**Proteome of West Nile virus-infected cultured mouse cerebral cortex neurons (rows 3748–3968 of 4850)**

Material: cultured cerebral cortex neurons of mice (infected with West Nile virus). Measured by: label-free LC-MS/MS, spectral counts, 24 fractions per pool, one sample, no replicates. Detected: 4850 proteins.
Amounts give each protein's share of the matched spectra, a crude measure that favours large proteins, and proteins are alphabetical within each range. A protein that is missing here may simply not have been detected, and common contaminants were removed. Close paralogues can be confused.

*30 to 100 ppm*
Aar2 (Protein AAR2 homolog); Abhd10 (Palmitoyl-protein thioesterase ABHD10, mitochondrial); Acap2 (Arf-GAP with coiled-coil, ANK repeat and PH domain-containing protein 2); Acot2 (Acyl-coenzyme A thioesterase 2, mitochondrial); Adam22 (Disintegrin and metalloproteinase domain-containing protein 22); Aktip (AKT-interacting protein); Alkbh5 (RNA demethylase ALKBH5); Aplp2 (Amyloid beta precursor like protein 2); Arhgap12 (Rho GTPase-activating protein 12); Arhgef40 (Rho guanine nucleotide exchange factor 40); Arl8b (ADP-ribosylation factor-like protein 8B); Ass1 (Argininosuccinate synthase); Atp1b2 (Sodium/potassium-transporting ATPase subunit beta-2); Atr (Serine/threonine-protein kinase ATR); Bag4 (BAG family molecular chaperone regulator 4); Bcat2 (Branched-chain-amino-acid aminotransferase, mitochondrial); Bicd1 (Protein bicaudal D homolog 1); Borcs6 (BLOC-1-related complex subunit 6); Bpgm (Bisphosphoglycerate mutase); Bphl (Serine hydrolase BPHL); Caap1 (Caspase activity and apoptosis inhibitor 1); Cacna1e (Voltage-dependent R-type calcium channel subunit alpha-1E); Cacna2d3 (Voltage-dependent calcium channel subunit alpha-2/delta-3); Calcoco1 (Calcium-binding and coiled-coil domain-containing protein 1); Camk1/Camk1d (Calcium/calmodulin-dependent protein kinase type 1); Cars2 (Probable cysteine--tRNA ligase, mitochondrial); Ccdc177 (Coiled-coil domain-containing protein 177); Ccdc90b (Coiled-coil domain-containing protein 90B, mitochondrial); Cdc26 (Anaphase-promoting complex subunit CDC26).
Cdk12 (Cyclin-dependent kinase 12); Cdk2 (Cyclin-dependent kinase 2); Cdk5rap3 (CDK5 regulatory subunit-associated protein 3); Cdk6 (Cyclin-dependent kinase 6); Cdr2l (Cerebellar degeneration-related protein 2-like); Chchd2 (Coiled-coil-helix-coiled-coil-helix domain-containing protein 2); Cip2a (Protein CIP2A); Clec16a (Protein CLEC16A); Cnot6 (CCR4-NOT transcription complex subunit 6); Cpne8 (Copine-8); Crbn (Protein cereblon); Crlf3 (Cytokine receptor-like factor 3); Crym (Ketimine reductase mu-crystallin); Ctnnbip1 (Beta-catenin-interacting protein 1); Ctsf (Cathepsin F); Cul7 (Cullin-7); Cyp46a1 (Cholesterol 24-hydroxylase); Dag1 (Dystroglycan 1); Ddx27 (Probable ATP-dependent RNA helicase DDX27); Dennd10 (DENN domain-containing protein 10); Dhcr24 (Delta(24)-sterol reductase); Dym (Dymeclin); Dync2i2 (Cytoplasmic dynein 2 intermediate chain 2); Eef1akmt2 (EEF1A lysine methyltransferase 2); Efnb1/Efnb2 (Ephrin-B1); Eif2s3y (Eukaryotic translation initiation factor 2 subunit 3, Y-linked); Eml2 (Echinoderm microtubule-associated protein-like 2); Endod1 (Endonuclease domain-containing 1 protein); Ephb1 (Ephrin type-B receptor 1).
Ermp1 (Endoplasmic reticulum metallopeptidase 1); Exosc9 (Exosome complex component RRP45); Fam118a (Protein FAM118A); Fam193a (Protein FAM193A); Fam20b (Glycosaminoglycan xylosylkinase); Fbxw11 (F-box/WD repeat-containing protein 11); Fgd1 (FYVE, RhoGEF and PH domain-containing protein 1); Gab2 (GRB2-associated-binding protein 2); Gamt (Guanidinoacetate N-methyltransferase); Gan (Gigaxonin); Gatb (Glutamyl-tRNA(Gln) amidotransferase subunit B, mitochondrial); Glrx2 (Glutaredoxin-2, mitochondrial); Gne (Bifunctional UDP-N-acetylglucosamine 2-epimerase/N-acetylmannosamine kinase); Gnpat (Dihydroxyacetone phosphate acyltransferase); Gpc1 (Glypican-1); Gpc4 (Glypican-4); Grb14 (Growth factor receptor-bound protein 14); Grm3 (Metabotropic glutamate receptor 3); Gsta4 (Glutathione S-transferase A4); Gyg1 (Glycogenin-1); Hccs (Holocytochrome c-type synthase); Hmox1 (Heme oxygenase 1); Hsd17b8 ((3R)-3-hydroxyacyl-CoA dehydrogenase); Ifih1 (Interferon-induced helicase C domain-containing protein 1); Ift172 (Intraflagellar transport protein 172 homolog); Insr (Insulin receptor); Ipo13 (Importin-13); Ireb2 (Iron-responsive element-binding protein 2); Isca2 (Iron-sulfur cluster assembly 2 homolog, mitochondrial).
Isg20l2 (Interferon-stimulated 20 kDa exonuclease-like 2); Itm2b (Integral membrane protein 2B); Kat5 (Histone acetyltransferase KAT5); Kctd15 (BTB/POZ domain-containing protein KCTD15); Khdrbs2 (KH domain-containing, RNA-binding, signal transduction-associated protein 2); Kiaa0319l (Dyslexia-associated protein KIAA0319-like protein); Kif26b (Kinesin-like protein KIF26B); Kmt2c (Histone-lysine N-methyltransferase 2C); Lamb2 (Laminin subunit beta-2); Ldb2 (LIM domain-binding protein 2); Lias (Lipoyl synthase, mitochondrial); Lix1l (LIX1-like protein); Lrba (Lipopolysaccharide-responsive and beige-like anchor protein); Lrrc8a (Volume-regulated anion channel subunit LRRC8A); Lrrc8d (Volume-regulated anion channel subunit LRRC8D); Lrrfip1 (Leucine-rich repeat flightless-interacting protein 1); Lsamp (Limbic system-associated membrane protein); Lsg1 (Large subunit GTPase 1 homolog); Lsm5 (U6 snRNA-associated Sm-like protein LSm5); Lzts1 (Leucine zipper putative tumor suppressor 1); M6pr (Cation-dependent mannose-6-phosphate receptor); Maco1 (Macoilin); Man1a2 (Mannosyl-oligosaccharide 1,2-alpha-mannosidase IB); Mapk10 (Mitogen-activated protein kinase 10); Meaf6 (Chromatin modification-related protein MEAF6); Med19 (Mediator of RNA polymerase II transcription subunit 19); Med22 (Mediator of RNA polymerase II transcription subunit 22); Mettl1 (tRNA (guanine-N(7)-)-methyltransferase); Mettl15 (12S rRNA N(4)-cytidine methyltransferase METTL15).
Mix23 (Protein MIX23); Mmab (Corrinoid adenosyltransferase MMAB); Mrpl23 (Large ribosomal subunit protein uL23m); Mrpl47 (Large ribosomal subunit protein uL29m); Mrpl53 (Large ribosomal subunit protein mL53); Mrpl54 (Large ribosomal subunit protein mL54); Mrps17 (Small ribosomal subunit protein uS17m); Mrto4 (mRNA turnover protein 4 homolog); Myh14 (Myosin-14); Nars2 (Asparaginyl-tRNA synthetase); Nck1/Nck2 (SH2/SH3 adapter protein Nck1); Ndufaf7 (Protein arginine methyltransferase NDUFAF7, mitochondrial); Noa1 (Nitric oxide-associated protein 1); Npc2 (NPC intracellular cholesterol transporter 2); Nsrp1 (Nuclear speckle splicing regulatory protein 1); Ntrk3 (NT-3 growth factor receptor); Nup43 (Nucleoporin Nup43); Oasl2 (2'-5'-oligoadenylate synthase-like protein 2); Olfm1 (Noelin); Pcdh8 (Protocadherin-8); Pex16 (Peroxisomal membrane protein PEX16); Phf10 (PHD finger protein 10); Phlpp1 (PH domain leucine-rich repeat-containing protein phosphatase 1); Pja2 (E3 ubiquitin-protein ligase Praja-2); Pla2g15 (Lysosomal phospholipase A and acyltransferase); Pml (Protein PML); Pnpla6 (Patatin-like phospholipase domain-containing protein 6); Pofut1 (GDP-fucose protein O-fucosyltransferase 1); Polr2m (DNA-directed RNA polymerase II subunit GRINL1A).
Pou3f3 (POU domain, class 3, transcription factor 3); Ppif (Peptidyl-prolyl cis-trans isomerase F, mitochondrial); Ppp1r14c (Protein phosphatase 1 regulatory subunit 14C); Ppp2r2c (Serine/threonine-protein phosphatase 2A 55 kDa regulatory subunit B gamma isoform); Ppp2r5a (Serine/threonine-protein phosphatase 2A 56 kDa regulatory subunit alpha isoform); Prmt3 (Protein arginine N-methyltransferase 3); Ptpn9 (Tyrosine-protein phosphatase non-receptor type 9); Q3UE31 (Uncharacterized protein KIAA0930 homolog); Qsox2 (Sulfhydryl oxidase 2); Rab2b (Ras-related protein Rab-2B); Rab33b (Ras-related protein Rab-33B); Rap1gap2 (Rap1 GTPase-activating protein 2); Rapgef4 (Rap guanine nucleotide exchange factor 4); Rbfox1/Rbfox2 (RNA binding protein fox-1 homolog 1); Rbm33 (RNA-binding protein 33); Rcbtb2 (RCC1 and BTB domain-containing protein 2); Reln (Reelin); Rictor (Rapamycin-insensitive companion of mTOR); Rimoc1 (RAB7A-interacting MON1-CCZ1 complex subunit 1); Rims2 (Regulating synaptic membrane exocytosis protein 2); Rlim (E3 ubiquitin-protein ligase RLIM); Rpl29 (Large ribosomal subunit protein eL29); Rpp30 (Ribonuclease P protein subunit p30); Sanbr (SANT and BTB domain regulator of class switch recombination); Scaf1 (Splicing factor, arginine/serine-rich 19); Sec11c (Signal peptidase complex catalytic subunit SEC11C); Setd1b (Histone-lysine N-methyltransferase SETD1B); Shq1 (Protein SHQ1 homolog); Sik2 (Serine/threonine-protein kinase SIK2).
Sirt6 (NAD-dependent protein deacylase sirtuin-6); Smarcal1 (SWI/SNF-related matrix-associated actin-dependent regulator of chromatin subfamily A-like protein 1); Smc5 (Structural maintenance of chromosomes protein 5); Smn1 (Survival motor neuron protein); Spryd4 (SPRY domain-containing protein 4); Sra1 (Steroid receptor RNA activator 1); Sult4a1 (Sulfotransferase 4A1); Syngr3 (Synaptogyrin-3); Taf5l (TAF5-like RNA polymerase II p300/CBP-associated factor-associated factor 65 kDa subunit 5L); Tars2 (Threonine--tRNA ligase, mitochondrial); Tax1bp1 (Tax1-binding protein 1 homolog); Tbc1d9b (TBC1 domain family member 9B); Them4 (Acyl-coenzyme A thioesterase THEM4); Tk2 (Thymidine kinase 2, mitochondrial); Tmed4 (Transmembrane emp24 domain-containing protein 4); Tmeff1 (Tomoregulin-1); Tmem106b (Transmembrane protein 106B); Tmtc3 (Protein O-mannosyl-transferase TMTC3); Tnrc18 (Trinucleotide repeat-containing gene 18 protein); Tor1aip2 (Torsin-1A-interacting protein 2, isoform IFRG15); Trappc2l (Trafficking protein particle complex subunit 2-like protein); Trim27 (Zinc finger protein RFP); Trip13 (Pachytene checkpoint protein 2 homolog); Trip4 (Activating signal cointegrator 1); Ttc21b (Tetratricopeptide repeat protein 21B); Tub (Tubby protein); Uap1 (UDP-N-acetylhexosamine pyrophosphorylase); Ubap1 (Ubiquitin-associated protein 1); Ube2e2/Ube2e3 (Ubiquitin-conjugating enzyme E2 E2).
Ufc1 (Ubiquitin-fold modifier-conjugating enzyme 1); Uhrf2 (E3 ubiquitin-protein ligase UHRF2); Usp16 (Ubiquitin carboxyl-terminal hydrolase 16); Vamp3 (Vesicle-associated membrane protein 3); Vhl (von Hippel-Lindau disease tumor suppressor); Vmp1 (Vacuole membrane protein 1); Vps9d1 (VPS9 domain-containing protein 1); Vrk3 (Serine/threonine-protein kinase VRK3); Vwa5a (von Willebrand factor A domain-containing protein 5A); Wdtc1 (WD and tetratricopeptide repeats protein 1); Yeats4 (YEATS domain-containing protein 4); Zer1 (Protein zer-1 homolog); Zfp57 (Zinc finger protein 57); Zkscan1 (Zinc finger protein with KRAB and SCAN domains 1); Znf346 (Zinc finger protein 346); Znf385a (Zinc finger protein 385A); Znf592 (Zinc finger protein 592); Znf830 (Zinc finger protein 830).